Ribonucleoside-diphosphate reductase (RCJMB04_2p9) in Gallus gallus

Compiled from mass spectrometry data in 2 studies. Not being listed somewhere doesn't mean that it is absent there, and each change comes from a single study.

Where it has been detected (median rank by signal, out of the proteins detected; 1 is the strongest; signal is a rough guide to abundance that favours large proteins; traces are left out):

  chondrogenic micromass culture [no. 530 of 5900 (1 study)]
  embryonic fibroblasts [no. 1300 of 2300 (1 study)]

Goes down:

  chondrogenic micromass cultures from chicken embryonic limb bud chondroprogenitor cells | day 15 vs day 1 of chondrogenic culture | 3.2x (n=3)